== Homo sapiens RP9 Retinitis pigmentosa 9 protein [Q8TA86] ==

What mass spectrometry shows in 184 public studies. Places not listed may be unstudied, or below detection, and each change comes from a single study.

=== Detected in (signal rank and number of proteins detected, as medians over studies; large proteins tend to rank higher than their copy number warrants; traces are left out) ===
K029A cells; no. 1500 of 6300 (1 study)
cultured cancer cells; no. 2200 of 8300 (1 study)
KM12 cells; no. 2300 of 6700 (1 study)
ERα-CALUX cells; no. 2200 of 4700 (1 study)
MD55A3 cells; no. 2900 of 7700 (1 study)
soleus muscle; no. 2700 of 5800 (1 study)
fibroblasts (Homo sapiens with Human betaherpesvirus 5); no. 3000 of 6900 (1 study)
SNU-C5 cells (Homo sapiens with Escherichia coli); no. 3700 of 9100 (1 study)
A673 cells; no. 3100 of 6300 (1 study)
SNU-C5 cells; no. 3500 of 8000 (1 study)
NLF cells; no. 2400 of 3600 (1 study)
LPS141 cells; no. 3900 of 8200 (1 study)
SW480 cells; no. 3800 of 7900 (5 studies, 3200 to 5100)
HLE-B3 cells; no. 3100 of 4600 (1 study)
EBC-1 cells; no. 3800 of 7100 (1 study)
neurons; no. 3400 of 5800 (1 study)
BLM cells; no. 4000 of 7700 (1 study)
SK-MEL-2 cells; no. 4100 of 8000 (1 study)
NCI-H1568 cells; no. 4000 of 7200 (1 study)
SK-MEL-147 cells; no. 4200 of 8000 (1 study)
cancer cell lines; no. 4000 of 7300 (1 study)
HFFF2 cells (Homo sapiens with Human betaherpesvirus 5); no. 3900 of 6800 (1 study)
HEK293T cells; no. 4300 of 8300 (6 studies, 3100 to 5600)
SW620 cells; no. 3900 of 6800 (3 studies, 3500 to 4200)
lymphoma cell lines; no. 4500 of 9100 (1 study)
prostate cancer cells; no. 4700 of 9600 (1 study)
Flp-In T-REx 293 cells; no. 4300 of 8300 (1 study)
PANC-1 cells; no. 4300 of 8200 (2 studies, 4200 to 4500)
colon cancer cells; no. 3800 of 6100 (1 study)
HFFF-TERT fibroblasts (Homo sapiens with Human betaherpesvirus 5); no. 4300 of 7800 (1 study)
induced pluripotent stem cells; no. 4300 of 7900 (4 studies, 1700 to 4500)
JeKo-1 cells; no. 3600 of 5500 (1 study)
iPSC-derived cardiomyocytes; no. 5100 of 11000 (1 study)
A549 cells (Homo sapiens with Simian adenovirus Y25 with Severe acute respiratory syndrome coronavirus 2); no. 3900 of 6400 (1 study)
MIA PaCa-2 cells; no. 4000 of 6900 (2 studies, 3600 to 4500)
SH-SY5Y cells; no. 4200 of 7300 (10 studies, middle half 3900 to 5000)
double-positive cells; no. 3700 of 5800 (1 study)
KM12SM cells; no. 4100 of 6700 (1 study)
NCI-H2030 cells; no. 4500 of 7900 (1 study)
OV231 cells; no. 4300 of 7200 (1 study)
LP-1 cells; no. 4500 of 8100 (1 study)
cervical squamous cell carcinoma cells; no. 4000 of 6300 (1 study)
BT-20 cells; no. 4600 of 8100 (1 study)
HaCaT cells (Homo sapiens with Human alphaherpesvirus 1); no. 4100 of 6600 (1 study)
AsPC-1 cells; no. 4200 of 6700 (1 study)
Jurkat cells; no. 4400 of 7500 (5 studies, 3300 to 5100)
HMy2.C1R cells; no. 4500 of 7700 (1 study)
VL-17A cells; no. 4000 of 6100 (1 study)
MCF7 cells; no. 4600 of 7800 (9 studies, middle half 4300 to 5000)
22Rv1 cells; no. 4400 of 7300 (1 study)
mobilized peripheral blood CD34+ cells; no. 4700 of 8300 (1 study)
fibroblasts; no. 4300 of 6800 (1 study)
KM12C cells; no. 4300 of 6800 (1 study)
HCT116 cells; no. 4900 of 8700 (5 studies, 3500 to 6100)
Calu-3 cells (Homo sapiens with Severe acute respiratory syndrome coronavirus 2); no. 4600 of 7500 (2 studies, 4400 to 4700)
U2OS cells; no. 4700 of 7800 (6 studies, 2500 to 6400)
CD4+ T cells; no. 4700 of 7700 (1 study)
A375 cells; no. 4800 of 8000 (4 studies, 3800 to 5200)
SK-N-BE(2) cells; no. 4100 of 6000 (1 study)
TIG-3 cells; no. 4400 of 6700 (1 study)
U1 cells (Homo sapiens with Human immunodeficiency virus 1); no. 4300 of 6400 (1 study)
HAP1 cells; no. 4800 of 7900 (4 studies, 4000 to 5800)
GAMG cells; no. 4600 of 7400 (1 study)
trophectoderm-like cells; no. 5000 of 8600 (1 study)
HEK293 cells; no. 4900 of 8200 (13 studies, middle half 4300 to 5100)
leukemic stem/progenitor cells; no. 4800 of 7800 (1 study)
RC-K8 cells; no. 4800 of 7800 (1 study)
MDA-MB-468 cells; no. 5700 of 11000 (1 study)
MEL202 R625G-DEG cells; no. 4900 of 7900 (1 study)
U937 cells; no. 4600 of 6800 (2 studies, 4300 to 4800)
OV81.2 cells; no. 4700 of 7200 (1 study)
neural progenitor cells; no. 4700 of 7300 (3 studies, 3800 to 5100)
K562 cells; no. 4800 of 7500 (5 studies, 4100 to 5300)
DAOY cells; no. 4700 of 7000 (1 study)
OVCAR-8 cells; no. 4600 of 6600 (1 study)
MDA-MB-231 cells; no. 5400 of 9300 (5 studies, 2700 to 6200)
CD34+ hematopoietic stem/progenitor cells; no. 4800 of 7000 (1 study)
HepG2 cells; no. 5100 of 8000 (6 studies, 2800 to 6300)
T-ALL cells; no. 5000 of 7500 (1 study)
A549 cells; no. 5100 of 8000 (7 studies, 3900 to 6300)
iPSC-derived neuronal cells; no. 5000 of 7600 (1 study)
SW1990 cells; no. 4800 of 7000 (1 study)
mesenchymal stem cells; no. 5000 of 7500 (1 study)
1321N1 cells; no. 6100 of 11000 (1 study)
NCI-H1975 cells; no. 5200 of 7900 (1 study)
HaCaT cells; no. 5500 of 8400 (3 studies, 4400 to 6600)
T-REx-293 cells; no. 5700 of 8900 (1 study)
MM.1S cells; no. 5500 of 8300 (1 study)
D283 Med cells; no. 6000 of 9600 (1 study)
SK-MEL-28 cells; no. 6300 of 11000 (1 study)
SW1463 cells; no. 5700 of 8600 (1 study)
cerebral organoids; no. 5400 of 7800 (1 study)
LS180 cells; no. 6400 of 11000 (1 study)
OPM-2 cells; no. 5700 of 8100 (1 study)
IMR-90 cells; no. 6100 of 8800 (1 study)
Merkel cell carcinoma xenograft tumor (Homo sapiens with Mus musculus); no. 6900 of 11000 (1 study)
Huh7 cells; no. 7300 of 11000 (1 study)

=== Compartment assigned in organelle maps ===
nucleus; NCI-H1975 cells, NCI-H2009 cells, NCI-H727 cells, HEK293 cells
nucleosol; HCC827 cells, MCF7 cells, NCI-H322 cells

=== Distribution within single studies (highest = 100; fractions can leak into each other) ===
autonomic ganglia cancer cell lines 100, haematopoietic and lymphoid cancer cell lines 78, esophagus cancer cell lines 64, stomach cancer cell lines 64, down to biliary tract cancer cell lines 29
Jurkat cells 100, LPS141 cells 84, SK-MEL-2 cells 74, BLM cells 74, down to A431 cells 30

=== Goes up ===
3D culture vs 2D adherent culture, control shGFP cells — human A673 Ewing sarcoma cells — 1.6× (n=3)
embryoid bodies vs iPSCs — embryoid bodies differentiated from human hi12 iPSCs vs human hi12 induced pluripotent stem cells — 1.3× (n=3)
AAV5 triple transfection (72 h) vs mock transfection — human FreeStyle 293-F (HEK293) suspension cells — 2.7× (n=3)
hypoxia (1% O2, 1 week) vs normoxia (21% O2) — human HEK293 wild-type cells — 2.1× (n=3)
MLN4924 vs DMSO in cysteine-free medium — human HEK293T cells — 1.8× (n=4)
25 µM mitragynine (24 h) vs DMSO vehicle — human HT-29 colorectal adenocarcinoma cells — 1.9× (n=5)
50 µM mitragynine (24 h) vs DMSO vehicle — human HT-29 colorectal adenocarcinoma cells — 3.8× (n=5)
10 µM DUBTAC A1 (48 h) vs DMSO — human Huh7 cells — 1.5× (n=3)
day 12 vs day 0 of neuronal differentiation — H9 human embryonic stem cells differentiating into induced neurons by NGN2 induction — 1.4× (n=2)
day 4 of differentiation vs day 0 iPSCs — human Ff-I01 iPSCs differentiated into hepatocyte-like cells in 2D culture — 2.5× (n=2)
day 7 of differentiation vs day 0 iPSCs — human Ff-I01 iPSCs differentiated into hepatocyte-like cells in 2D culture — 2.7× (n=3)
day 9 of differentiation vs day 0 iPSCs — human Ff-I01 iPSCs differentiated into hepatocyte-like cells in 2D culture — 2× (n=3)
day 11 of differentiation vs day 0 iPSCs — human Ff-I01 iPSCs differentiated into hepatocyte-like cells in 2D culture — 1.5× (n=3)
MYLIP knockdown vs non-targeting control — lysosomes isolated by Lyso-IP from human K562 CRISPRi cells (total lysosomal extract) — 1.5× (n=3)
differentiation day 4 (96 h) vs proliferating myoblasts (day -1) — immortalized human KM155C25 skeletal muscle satellite cells — 1.3× (n=3)
10 µM TCBPA vs DMSO (8 days) — in vitro differentiated human SGBS adipocytes — 1.6× (n=4)
differentiated vs undifferentiated, wild type — human SH-SY5Y neuroblastoma cells — 2.8× (n=3)
temozolomide for 3 days vs untreated — human U251 glioblastoma cells under continuous temozolomide treatment — 2.8× (n=5)
temozolomide for 6 days vs untreated — human U251 glioblastoma cells under continuous temozolomide treatment — 3.1× (n=5)
temozolomide for 10 days vs untreated — human U251 glioblastoma cells under continuous temozolomide treatment — 3.2× (n=5)
temozolomide for 13 days vs untreated — human U251 glioblastoma cells under continuous temozolomide treatment — 1.7× (n=5)
temozolomide for 21 days vs untreated — human U251 glioblastoma cells under continuous temozolomide treatment — 1.8× (n=5)

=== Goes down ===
osteogenic induction for 14 days vs growth medium (day 0), mock control cells — human ASC/TERT1 adipose-derived mesenchymal stem cells carrying an empty vector — 1.7× (n=3)
EBV infection (4 days) vs uninfected — primary B cells isolated from human peripheral blood and cultured — 1.5× (n=3)
EBV infection (7 days) vs uninfected — primary B cells isolated from human peripheral blood and cultured — 1.8× (n=3)
EBV infection (14 days) vs uninfected — primary B cells isolated from human peripheral blood and cultured — 2.3× (n=3)
EBV infection (28 days) vs uninfected — primary B cells isolated from human peripheral blood and cultured — 2.6× (n=3)
14 days of differentiation (PBS) vs undifferentiated — human neural stem cells differentiated in culture for 14 days vs human neural stem cells in culture — 1.7× (n=3)
chronic heat stress 39 °C for 4 days vs 37 °C, wild type — human HEK293T cells — 2× (n=3)
NDUFA8 knockout vs wild type — human HEK293T cells — 1.6× (n=3)
14 days on 3D PDMS scaffolds vs day 0 — CD34-positive hematopoietic stem cells from mobilized peripheral blood of healthy donors, expanded in vitro — 2.4× (n=4)
SARS-CoV infection (24 h) vs mock — human Huh7 hepatoma cells — 1.6× (n=3)
Ngn2-induced neurons (18 days) vs hiPSCs — human hiPSC-derived Ngn2-induced neurons vs human hiPSCs — 7.2× (n=2)
ATP6V1E1 knockdown vs non-targeting control — lysosomes isolated by Lyso-IP from human K562 CRISPRi cells (total lysosomal extract) — 1.6× (n=3)
palbociclib (7 days) vs DMSO, in serum-containing medium — human MDA-MB-231 breast cancer cells — 2.3× (n=2)
palbociclib (7 days) vs DMSO, serum-free medium for the last 24 h — human MDA-MB-231 breast cancer cells — 1.9× (n=3)
RMC-7977 (168 h) vs DMSO — human PANC-1 pancreatic cancer cells — 1.8× (n=3)
day 3 vs day 0 of neuronal induction, 2D culture — human ReNcell neural stem cells differentiated into neurons — 1.7× (n=2)
day 8 vs day 0 of neuronal induction, 2D culture — human ReNcell neural stem cells differentiated into neurons — 2.4× (n=2)
day 18 vs day 0 of neuronal induction, 2D culture — human ReNcell neural stem cells differentiated into neurons — 2× (n=2)
retinoic acid in 10% FBS for 6 days vs undifferentiated — human SH-SY5Y neuroblastoma cells — 3.8× (n=3)
retinoic acid then retinoic acid plus TPA in 10% FBS for 6 days vs undifferentiated — human SH-SY5Y neuroblastoma cells — 3.7× (n=3)

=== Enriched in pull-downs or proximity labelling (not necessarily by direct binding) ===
HA-SARS-CoV-2 ORF3 pull-down vs control pull-down — anti-HA pull-downs from human A549 cells expressing HA-tagged viral proteins — 3.5× (n=4)
HA-SARS-CoV-2 NSP6 pull-down vs control pull-down — anti-HA pull-downs from human A549 cells expressing HA-tagged viral proteins — 7.2× (n=4)
KRAS G12V PhastID pull-down vs no-bait control — PhastID proximity-labeling streptavidin pull-downs from human A549 cells — 5.4× (n=3)
modified AMANZI A RNA pull-down vs sense control RNA pull-down — RNA pull-downs from nuclear extract of human cultured cells — 2.7× (n=3)
unmodified AMANZI A RNA pull-down vs sense control RNA pull-down — RNA pull-downs from nuclear extract of human cultured cells — 2.4× (n=3)
AMANZI G RNA pull-down vs sense control RNA pull-down — RNA pull-downs from nuclear extract of human cultured cells — 2.4× (n=3)
BirA*-ARGLU1 pull-down vs BirA* alone, both vehicle-treated — BioID streptavidin pull-downs of BirA*-ARGLU1 from human Flp-In T-REx 293 cells vs streptavidin pull-downs of BirA* control from human Flp-In T-REx 293 cells — quantified only in ARGLU1 vehicle (n=2)
BirA*-ALKBH5 pull-down vs BirA* alone — streptavidin BioID pull-downs from human HEK293 T-REx Flp-In cells — 2.1× (n=3)
METTL3-BirA* (C-terminal) pull-down vs BirA* alone — streptavidin BioID pull-downs from human HEK293 T-REx Flp-In cells — 2.2× (n=4)
BirA*-METTL3 (N-terminal) pull-down vs BirA* alone — streptavidin BioID pull-downs from human HEK293 T-REx Flp-In cells — 2.4× (n=4)
RNase H digestion of 28S rRNA vs no RNase H — UV-crosslinked human HCT116 cells, RNA-crosslinked proteins released by targeted RNase H digestion — quantified only in 28S digested (n=5)
RPN11-biotin pull-down vs untagged wild-type control, not crosslinked — streptavidin pull-downs from human HCT116 cells — 2.6× (n=2)
full-length RNPS1-TurboID vs NLS-TurboID control — streptavidin pull-downs of biotinylated proteins from human HEK293 Flp-In T-REx cells expressing FLAG-TurboID constructs — 7× (n=4)
RNPS1 C-terminal deletion-TurboID vs NLS-TurboID control — streptavidin pull-downs of biotinylated proteins from human HEK293 Flp-In T-REx cells expressing FLAG-TurboID constructs — 9.7× (n=4)
RNPS1 RRM-TurboID vs NLS-TurboID control — streptavidin pull-downs of biotinylated proteins from human HEK293 Flp-In T-REx cells expressing FLAG-TurboID constructs — 3.5× (n=4)
full-length RNPS1-UltraID vs NLS-UltraID control — streptavidin pull-downs of biotinylated proteins from human HEK293 Flp-In T-REx cells expressing Myc-UltraID constructs — quantified only in RNPS1 full-length (n=4)
EHMT2-BirA*Flag pull-down vs BirA*Flag alone — streptavidin pull-downs from human HEK293 cells — 4.6× (n=3)
APEX2-ULK1 vs APEX2 alone, both with non-targeting siRNA — APEX2 proximity-labelling streptavidin pull-downs from human HEK293 Flp-In T-REx cells — 3.4× (n=3)
APEX2-ULK1 vs APEX2 alone, both with FIP200 siRNA — APEX2 proximity-labelling streptavidin pull-downs from human HEK293 Flp-In T-REx cells — 2.4× (n=3)
TTC33-EGFP pull-down vs non-tagged control — anti-GFP pull-downs from human HEK293-derived cells — 8.2× (n=3)
wild-type eGFP-FUS co-IP vs FLAG-eGFP control co-IP — anti-GFP co-IPs from human HEK293T cells expressing eGFP-tagged proteins — quantified only in WT FUS (n=3)
P525L eGFP-FUS co-IP vs FLAG-eGFP control co-IP — anti-GFP co-IPs from human HEK293T cells expressing eGFP-tagged proteins — quantified only in P525L FUS (n=3)
organic solvent extraction followed by Ti4+-IMAC capture vs total cell lysate — human 293T cells — quantified only in Ti4+-IMAC capture (n=3)
lysosomal APEX2 (LAMP1) vs cytosolic APEX2 (NES) — streptavidin pull-downs of APEX2-biotinylated proteins from human HEK293T cells — 9.4× (n=3)
anti-GFP vs anti-IgG pull-down, cells expressing mRFP-Q74 and GFP-SPP — immunoprecipitates from human HEK293T cells — quantified only in anti-GFP, Q74+SPP (n=3)
probe BG135 pull-down vs control beads — streptavidin bead pull-downs from lysate of human INA-6 myeloma cells — quantified only in probe BG135 (n=3)
IRF9-TurboID vs TurboID-GFP, both with IFN-α2 for 20 min — streptavidin pull-downs of biotinylated proteins from human MRC-5/hTERT lung fibroblasts expressing TurboID fusions — quantified only in IRF9 20 min (n=3)
anti-ORF1p pull-down vs mouse IgG pull-down — pull-downs from Krukenberg carcinoma tumor tissue (ovary) of a patient, second affinity capture set with RNasin — 2.8× (n=3)
APEX2-ULK1 wild type vs APEX2 alone, both tethered to mitochondria — APEX2 proximity-labelling streptavidin pull-downs from human U2OS Flp-In T-REx cells expressing mitochondria-anchored FRB-FIS1 — 3.3× (n=3)

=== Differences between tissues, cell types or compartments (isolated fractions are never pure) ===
nucleus vs cytosol, resting cells — Homo sapiens CD4+ T cells — 2.5× higher (n=3)
HepG2 cells vs PH5CH hepatocytes — Homo sapiens — 1.5× lower (n=3)

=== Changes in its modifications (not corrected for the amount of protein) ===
K118 acetylation (Q8TA86): KANSL2 knockout vs wild type — human JJN3 multiple myeloma cells — 1.5× higher (n=4)